ZEAMMB73_Zm00001d023340 (Elongation factor P), Zea mays

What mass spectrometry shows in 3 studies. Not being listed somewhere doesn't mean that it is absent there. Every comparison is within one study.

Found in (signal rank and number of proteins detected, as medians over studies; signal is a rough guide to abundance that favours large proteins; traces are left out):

- leaf (Zea mays with Bipolaris maydis) — rank 130 of 680 (1 study)
- leaf — rank 310 of 1700 (1 study)

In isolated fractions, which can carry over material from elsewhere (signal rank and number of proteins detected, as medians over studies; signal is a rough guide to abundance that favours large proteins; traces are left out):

- leaf, depleted of abundant proteins — rank 280 of 2100 (1 study)